MED26 – Mediator of RNA polymerase II transcription subunit 26, Drosophila melanogaster

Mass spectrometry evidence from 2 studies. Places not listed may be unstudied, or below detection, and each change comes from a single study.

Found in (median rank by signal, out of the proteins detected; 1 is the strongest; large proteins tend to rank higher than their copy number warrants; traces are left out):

- prepupa	no. 2900 of 6900 (1 study)
- larva	no. 2800 of 5000 (1 study)

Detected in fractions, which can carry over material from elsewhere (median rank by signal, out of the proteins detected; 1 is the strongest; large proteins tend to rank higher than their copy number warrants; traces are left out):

- S2 cells, lipid droplets	no. 460 of 4100 (1 study)